Os04g0470100 – OSJNBa0089K21.1 protein, Oryza sativa

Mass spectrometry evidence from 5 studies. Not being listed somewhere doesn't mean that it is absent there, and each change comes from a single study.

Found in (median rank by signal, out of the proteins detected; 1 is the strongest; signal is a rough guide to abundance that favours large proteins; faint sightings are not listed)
- seed  #2600 of 6000 (1 study)
- leaf  #3500 of 7700 (4 studies, 2200 to 6900)
- seedling  #2800 of 4200 (1 study)

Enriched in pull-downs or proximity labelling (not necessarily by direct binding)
- pull-down from GPX1-overexpressing line vs wild type, in pull-downs from native extracts of 2-week-old rice seedlings: 3.1x (n=3)